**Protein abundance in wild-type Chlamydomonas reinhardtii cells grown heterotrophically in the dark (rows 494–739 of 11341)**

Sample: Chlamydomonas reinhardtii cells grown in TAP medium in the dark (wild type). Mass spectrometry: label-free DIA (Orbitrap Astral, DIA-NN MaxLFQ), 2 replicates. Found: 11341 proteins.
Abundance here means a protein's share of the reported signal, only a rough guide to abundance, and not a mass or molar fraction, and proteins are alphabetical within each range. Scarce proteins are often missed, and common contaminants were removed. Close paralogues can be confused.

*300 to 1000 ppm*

| Gene name | Description |
| --- | --- |
| CHLRE_01g017300v5 | Uncharacterized protein |
| CHLRE_02g088000v5 | Prohibitin |
| CHLRE_02g088850v5 | 6,7-dimethyl-8-ribityllumazine synthase |
| CHLRE_02g092900v5 | GMP synthase [glutamine-hydrolyzing] |
| CHLRE_02g098450v5 | Elongation factor Tu, chloroplastic |
| CHLRE_02g118950v5 | Small ribosomal subunit protein uS17c |
| CHLRE_02g143200v5 | Alanine--tRNA ligase |
| CHLRE_03g146167v5 | Uncharacterized protein |
| CHLRE_03g146187v5 | Probable N-acetyl-gamma-glutamyl-phosphate reductase, chloroplastic |
| CHLRE_03g158900v5 | Dihydrolipoamide acetyltransferase component of pyruvate dehydrogenase complex |
| CHLRE_03g160500v5 | Lysine--tRNA ligase |
| CHLRE_03g172950v5 | Uncharacterized protein |
| CHLRE_03g177500v5 | HVA22-like protein |
| CHLRE_03g181300v5 | 3-phosphoshikimate 1-carboxyvinyltransferase |
| CHLRE_03g194400v5 | Eukaryotic translation initiation factor 3 subunit I |
| CHLRE_03g198950v5 | PsbP C-terminal domain-containing protein |
| CHLRE_04g215850v5 | Importin subunit alpha |
| CHLRE_04g221400v5 | Uncharacterized protein |
| CHLRE_04g223850v5 | RNA helicase |
| CHLRE_05g233900v5 | Plant heme peroxidase family profile domain-containing protein |
| CHLRE_05g238650v5 | Pherophorin domain-containing protein |
| CHLRE_05g245900v5 | Branched-chain-amino-acid aminotransferase |
| CHLRE_05g245950v5 | Dynamin-related GTPase |
| CHLRE_06g250250v5 | V-type proton ATPase subunit C |
| CHLRE_06g257950v5 | Aspartate aminotransferase |
| CHLRE_06g258700v5 | Uncharacterized protein |
| CHLRE_06g273700v5 | Photosystem II stability/assembly factor |
| CHLRE_06g278148v5 | 2-hydroxy-3-oxopropionate reductase |
| CHLRE_06g278170v5 | FAS1 domain-containing protein |
| CHLRE_06g300700v5 | NAD(P)-binding domain-containing protein |
| CHLRE_07g318750v5 | Phosphoribosylformylglycinamidine cyclo-ligase |
| CHLRE_07g325736v5 | Plastid lipid-associated protein/fibrillin conserved domain-containing protein |
| CHLRE_07g340200v5 | Uncharacterized protein |
| CHLRE_08g361850v5 | Uncharacterized protein |
| CHLRE_08g370450v5 | GrpE protein homolog |
| CHLRE_09g387838v5 | Transmembrane protein 14 |
| CHLRE_09g394450v5 | RanBD1 domain-containing protein |
| CHLRE_09g396100v5 | Pherophorin domain-containing protein |
| CHLRE_09g402300v5 | Uncharacterized protein |
| CHLRE_09g408200v5 | Uncharacterized protein |
| CHLRE_10g420700v5 | Uncharacterized protein |
| CHLRE_10g427700v5 | RNA helicase |
| CHLRE_10g430400v5 | Ribosomal protein L37 |
| CHLRE_10g430501v5 | PB1 domain-containing protein |
| CHLRE_10g434450v5 | Putative NADH:ubiquinone oxidoreductase 39 kDa subunit |
| CHLRE_10g439850v5 | Transmembrane 9 superfamily member |
| CHLRE_10g451900v5 | threonine synthase |
| CHLRE_10g451950v5 | Aminotransferase class I/classII large domain-containing protein |
| CHLRE_11g467617v5 | Uncharacterized protein |
| CHLRE_11g467707v5 | ATP synthase F1 complex delta/epsilon subunit N-terminal domain-containing protein |
| CHLRE_11g468300v5 | Uncharacterized protein |
| CHLRE_11g468750v5 | DUF1499 domain-containing protein |
| CHLRE_11g476550v5 | Enoyl reductase (ER) domain-containing protein |
| CHLRE_11g477300v5 | Phosphatase PP2A regulatory subunit A/Splicing factor 3B subunit 1-like HEAT repeat domain-containing protein |
| CHLRE_12g484000v5 | CoA carboxyltransferase N-terminal domain-containing protein |
| CHLRE_12g486100v5 | ATP-dependent Clp protease proteolytic subunit |
| CHLRE_12g493950v5 | Uncharacterized protein |
| CHLRE_12g495850v5 | 3-oxoacyl-[acyl-carrier-protein] reductase |
| CHLRE_12g509050v5 | PsbP C-terminal domain-containing protein |
| CHLRE_12g519100v5 | acetyl-CoA carboxytransferase |
| CHLRE_12g530300v5 | peptidylprolyl isomerase |
| CHLRE_12g533550v5 | Pyruvate kinase |
| CHLRE_12g555250v5 | NADH:ubiquinone oxidoreductase B14 subunit |
| CHLRE_13g567850v5 | H/ACA ribonucleoprotein complex subunit |
| CHLRE_13g603500v5 | Uncharacterized protein |
| CHLRE_14g630847v5 | Uncharacterized protein |
| CHLRE_16g650600v5 | Tyrosine-protein kinase ephrin type A/B receptor-like domain-containing protein |
| CHLRE_16g654500v5 | Eukaryotic translation initiation factor 3 subunit F |
| CHLRE_16g659700v5 | Uncharacterized protein |
| CHLRE_16g665250v5 | Thylakoid membrane protein |
| CHLRE_16g677026v5 | Pyruvate dehydrogenase E1 component subunit beta |
| CHLRE_17g701500v5 | DnaJ-like protein |
| CHLRE_17g701700v5 | Uncharacterized protein |
| CHLRE_17g705000v5 | Uncharacterized protein |
| CHLRE_17g706600v5 | Uncharacterized protein |
| CHLRE_17g711750v5 | Histone H2B |
| CHLRE_17g717850v5 | Pherophorin domain-containing protein |
| CHLRE_17g726750v5 | Phospho-2-dehydro-3-deoxyheptonate aldolase |
| CHLRE_17g727950v5 | 26S proteasome non-ATPase regulatory subunit 1 homolog |
| CHLRE_17g741850v5 | RRM domain-containing protein |
| Cre02.g085450_4532.1.p |  |
| Cre09.g387171_4532.1.p |  |
| Cre13.g605150_4532.1.p |  |
| Cre15.g801795_4532.1.p |  |
| CreCp.g802275_4532.1.p |  |
| CreCp.g802319_4532.1.p |  |
| CreCp.g802324_4532.1.p |  |
| P05434 | Caltractin |
| PSAE | Photosystem I reaction center subunit IV, chloroplastic |

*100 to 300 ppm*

| Gene | Description |
| --- | --- |
| ARL3 | ADP-ribosylation factor-like protein 3 |
| CHLRE_01g000350v5 | FAD-binding FR-type domain-containing protein |
| CHLRE_01g000900v5 | Uncharacterized protein |
| CHLRE_01g004300v5 | Asparagine synthetase [glutamine-hydrolyzing] |
| CHLRE_01g004450v5 | Uncharacterized protein |
| CHLRE_01g006950v5 | Fructose-bisphosphate aldolase |
| CHLRE_01g015000v5 | acetylglutamate kinase |
| CHLRE_01g016300v5 | EF-hand domain-containing protein |
| CHLRE_01g020918v5 | Peptidase M16C associated domain-containing protein |
| CHLRE_01g027800v5 | V-type proton ATPase subunit H |
| CHLRE_01g029750v5 | adenylate kinase |
| CHLRE_01g037850v5 | Lipoyl-binding domain-containing protein |
| CHLRE_01g047800v5 | Uncharacterized protein |
| CHLRE_01g048150v5 | TNase-like domain-containing protein |
| CHLRE_01g048950v5 | Uridine 5'-monophosphate synthase |
| CHLRE_01g052100v5 | Large ribosomal subunit protein uL18c |
| CHLRE_02g081250v5 | Uncharacterized protein |
| CHLRE_02g092400v5 | NTF2 domain-containing protein |
| CHLRE_02g097550v5 | Transcriptional regulatory protein |
| CHLRE_02g142146v5 | NmrA-like domain-containing protein |
| CHLRE_02g145800v5 | Malate dehydrogenase |
| CHLRE_03g146247v5 | NADH dehydrogenase [ubiquinone] iron-sulfur protein 4, mitochondrial |
| CHLRE_03g146527v5 | glutamate-5-semialdehyde dehydrogenase |
| CHLRE_03g152150v5 | C2H2-type domain-containing protein |
| CHLRE_03g156050v5 | Ribosome-recycling factor, chloroplastic |
| CHLRE_03g156950v5 | Mitochondrial ubiquinol-cytochrome c oxidoreductase subunit 8 |
| CHLRE_03g161400v5 | Tryptophan synthase |
| CHLRE_03g168450v5 | CCT-theta |
| CHLRE_03g169400v5 | UDP-glucuronate decarboxylase |
| CHLRE_03g178250v5 | NADH:ubiquinone oxidoreductase 13 kD-like subunit |
| CHLRE_03g182450v5 | Uncharacterized protein |
| CHLRE_03g189400v5 | serine--tRNA ligase |
| CHLRE_03g190100v5 | Eukaryotic translation initiation factor 3 subunit B |
| CHLRE_03g192350v5 | Kelch repeat protein |
| CHLRE_03g194350v5 | Proton pump-interactor 1 |
| CHLRE_03g197500v5 | EF-hand domain-containing protein |
| CHLRE_03g200250v5 | Uncharacterized protein |
| CHLRE_04g213250v5 | Uncharacterized protein |
| CHLRE_04g217550v5 | Eukaryotic translation initiation factor 3 subunit C |
| CHLRE_04g217921v5 | Coatomer subunit beta |
| CHLRE_05g233950v5 | Cyanobacterial aminoacyl-tRNA synthetase CAAD domain-containing protein |
| CHLRE_05g234638v5 | amidophosphoribosyltransferase |
| CHLRE_05g240800v5 | Uncharacterized protein |
| CHLRE_05g242300v5 | Eukaryotic translation initiation factor 3 subunit 7 |
| CHLRE_06g257150v5 | Uncharacterized protein |
| CHLRE_06g258733v5 | 2-isopropylmalate synthase |
| CHLRE_06g263300v5 | Peroxisomal biogenesis factor 11 |
| CHLRE_06g269450v5 | Eukaryotic translation initiation factor 3 subunit G |
| CHLRE_06g278162v5 | Pherophorin-C3 protein |
| CHLRE_06g278239v5 | RRM domain-containing protein |
| CHLRE_06g278750v5 | Uncharacterized protein |
| CHLRE_06g279150v5 | aspartate--tRNA ligase |
| CHLRE_06g279400v5 | Carboxypeptidase |
| CHLRE_06g284750v5 | Tr-type G domain-containing protein |
| CHLRE_06g284900v5 | Peptidyl-prolyl cis-trans isomerase |
| CHLRE_06g293850v5 | Uncharacterized protein |
| CHLRE_06g294650v5 | alanine--glyoxylate transaminase |
| CHLRE_06g295450v5 | Uncharacterized protein |
| CHLRE_06g298100v5 | Uncharacterized protein |
| CHLRE_06g298350v5 | Uncharacterized protein |
| CHLRE_06g308850v5 | Uncharacterized protein |
| CHLRE_07g327400v5 | NADH:ubiquinone oxidoreductase 30kDa subunit domain-containing protein |
| CHLRE_07g337650v5 | Pyruvate dehydrogenase E1 component subunit alpha |
| CHLRE_07g339700v5 | Uncharacterized protein |
| CHLRE_07g341550v5 | Uncharacterized protein |
| CHLRE_07g356400v5 | GMP phosphodiesterase delta subunit domain-containing protein |
| CHLRE_07g357350v5 | Nitrogen regulatory protein PII |
| CHLRE_08g364800v5 | phosphoribosylformylglycinamidine synthase |
| CHLRE_08g372950v5 | 4-hydroxy-3-methylbut-2-enyl diphosphate reductase |
| CHLRE_08g384950v5 | RRM domain-containing protein |
| CHLRE_09g388467v5 | Guanosine nucleotide diphosphate dissociation inhibitor |
| CHLRE_09g388750v5 | SAC domain-containing protein |
| CHLRE_09g393200v5 | Uncharacterized protein |
| CHLRE_09g393700v5 | Peptidase M11 gametolysin domain-containing protein |
| CHLRE_09g402775v5 | SPX domain-containing protein |
| CHLRE_09g404000v5 | Thylakoid lumenal 17.4 kDa protein, chloroplastic |
| CHLRE_09g405050v5 | Uncharacterized protein |
| CHLRE_09g406600v5 | Uncharacterized protein |
| CHLRE_09g410650v5 | ATP phosphoribosyltransferase |
| CHLRE_09g416750v5 | CCT-beta |
| CHLRE_10g422450v5 | Hexosyltransferase |
| CHLRE_10g423500v5 | heme oxygenase (biliverdin-producing) |
| CHLRE_10g424450v5 | Uncharacterized protein |
| CHLRE_10g427250v5 | Profilin |
| CHLRE_10g429100v5 | proline--tRNA ligase |
| CHLRE_10g434200v5 | Uncharacterized protein |
| CHLRE_10g439900v5 | Uncharacterized protein |
| CHLRE_10g440400v5 | Uncharacterized protein |
| CHLRE_10g443250v5 | T-complex protein 1 subunit gamma |
| CHLRE_10g444700v5 | 1,4-alpha-glucan branching enzyme |
| CHLRE_10g452450v5 | Uncharacterized protein |
| CHLRE_10g456000v5 | NAD(P)H dehydrogenase (quinone) |
| CHLRE_11g467535v5 | Uncharacterized protein |
| CHLRE_11g467781v5 | ABC transporter domain-containing protein |
| CHLRE_11g468550v5 | V-type proton ATPase subunit G |
| CHLRE_11g478156v5 | Beta-adaptin appendage C-terminal subdomain domain-containing protein |
| CHLRE_11g478700v5 | peptidylprolyl isomerase |
| CHLRE_12g492300v5 | NADH:ubiquinone oxidoreductase subunit 10 |
| CHLRE_12g500950v5 | ATP-dependent Clp protease proteolytic subunit |
| CHLRE_12g505850v5 | 20 kDa chaperonin, chloroplastic |
| CHLRE_12g507400v5 | Long-chain-fatty-acid--CoA ligase |
| CHLRE_12g510400v5 | Uncharacterized protein |
| CHLRE_12g514050v5 | glutamate synthase (ferredoxin) |
| CHLRE_12g517150v5 | Uncharacterized protein |
| CHLRE_12g519450v5 | Glycolipid transfer protein domain-containing protein |
| CHLRE_12g535950v5 | Uncharacterized protein |
| CHLRE_12g542800v5 | DNA-directed RNA polymerase subunit beta |
| CHLRE_12g549350v5 | Uncharacterized protein |
| CHLRE_12g553250v5 | Phosphofructokinase domain-containing protein |
| CHLRE_12g556250v5 | Uncharacterized protein |
| CHLRE_12g557900v5 | EXPERA domain-containing protein |
| CHLRE_12g558100v5 | Protein arginine N-methyltransferase domain-containing protein |
| CHLRE_12g560300v5 | RRM domain-containing protein |
| CHLRE_13g587050v5 | Eukaryotic release factor 1 |
| CHLRE_13g588100v5 | Peptidyl-prolyl cis-trans isomerase |
| CHLRE_13g592200v5 | glutamate synthase (NADH) |
| CHLRE_14g611150v5 | Sm protein B |
| CHLRE_14g614300v5 | Inosine-5'-monophosphate dehydrogenase |
| CHLRE_14g615000v5 | Peptide-methionine (R)-S-oxide reductase |
| CHLRE_14g633550v5 | SCP2 domain-containing protein |
| CHLRE_15g641200v5 | Mitochondrial substrate carrier protein |
| CHLRE_16g672800v5 | mannose-1-phosphate guanylyltransferase |
| CHLRE_16g673109v5 | Acyl carrier protein |
| CHLRE_16g675500v5 | peptidylprolyl isomerase |
| CHLRE_16g675637v5 | Small ubiquitin-related modifier |
| CHLRE_16g675650v5 | methylmalonate-semialdehyde dehydrogenase (CoA acylating) |
| CHLRE_16g676314v5 | Eukaryotic translation initiation factor 3 subunit H |
| CHLRE_16g680700v5 | Uncharacterized protein |
| CHLRE_16g685550v5 | Cysteine synthase |
| CHLRE_16g692751v5 | Uncharacterized protein |
| CHLRE_16g692901v5 | CobW C-terminal domain-containing protein |
| CHLRE_16g695100v5 | Acyl-CoA oxidase |
| CHLRE_17g697450v5 | Eukaryotic translation initiation factor 3 subunit L |
| CHLRE_17g704850v5 | adenine phosphoribosyltransferase |
| CHLRE_17g718500v5 | Peptidase M11 gametolysin domain-containing protein |
| CHLRE_17g741000v5 | Translocon-associated protein subunit alpha |
| CHLRE_17g741450v5 | Uncharacterized protein |
| CHLRE_18g749447v5 | ACT domain-containing protein |
| CRD1 | Magnesium-protoporphyrin IX monomethyl ester [oxidative] cyclase 1, chloroplastic |
| Cre01.g051900_4532.1.p |  |
| Cre05.g247600_4532.1.p |  |
| Cre07.g328900_4532.1.p |  |
| Cre07.g341600_4532.1.p |  |
| Cre08.g367400_4532.1.p |  |
| Cre09.g393150_4532.1.p |  |
| Cre09.g394213_4532.1.p |  |
| Cre09.g415850_4532.1.p |  |
| Cre12.g509650_4532.1.p |  |
| Cre12.g514850_4532.1.p |  |
| Cre16.g656400_4532.1.p |  |
| CreCp.g802269_4532.1.p |  |
| CreCp.g802320_4532.1.p |  |
| CreCp.g802327_4532.1.p |  |
| CreCp.g802335_4532.1.p |  |
| ERY2 | Large ribosomal subunit protein uL22c |
| FAP | Fatty acid photodecarboxylase, chloroplastic |
| PHOT | Phototropin |